# Ribosome quality control complex subunit NEMF (Nemf) in Rattus norvegicus

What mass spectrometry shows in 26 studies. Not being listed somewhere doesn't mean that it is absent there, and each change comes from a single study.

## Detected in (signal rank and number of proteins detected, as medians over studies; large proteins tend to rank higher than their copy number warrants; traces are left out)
• primitive heart tube — rank 1500 of 7100 (1 study)
• heart primordium — rank 1700 of 7200 (1 study)
• cardiomyocytes — rank 1500 of 5500 (1 study)
• submandibular gland — rank 1700 of 4700 (1 study)
• R28 cells — rank 1800 of 4200 (1 study)
• spermatocytes — rank 2200 of 4300 (1 study)
• glomerulus — rank 2900 of 6200 (1 study)
• neurointermediate lobe of pituitary — rank 3100 of 7400 (2 studies, 2600 to 3700)
• frontal cortex — rank 3100 of 6700 (1 study)
• NR8383 cells — rank 2900 of 6000 (1 study)
• kidney — rank 3200 of 7300 (3 studies, 3100 to 4800)
• spermatids — rank 2500 of 4200 (1 study)
• testis — rank 2900 of 5600 (1 study)
• liver — rank 2300 of 3500 (3 studies, 1100 to 2400)
• heart — rank 3300 of 6500 (2 studies, 3100 to 3500)
• medial prefrontal cortex — rank 2800 of 4500 (1 study)
• Sertoli cells — rank 2700 of 4400 (1 study)
• lung — rank 3600 of 7600 (2 studies, 3400 to 3800)
• hippocampus — rank 3500 of 6800 (2 studies, 2600 to 4500)
• kidney tubules — rank 3300 of 5900 (1 study)
• cerebellum molecular layer — rank 3200 of 5100 (1 study)
• INS-1E cells — rank 4600 of 10000 (1 study)
• spinal cord — rank 3900 of 6700 (2 studies, 3600 to 4300)
• left atrium — rank 3700 of 5600 (1 study)
• right ventricle — rank 3600 of 5300 (1 study)
• left ventricle — rank 3700 of 5400 (1 study)
• right atrium — rank 3900 of 5700 (1 study)
• bone marrow mesenchymal stromal cells — rank 4700 of 7300 (1 study)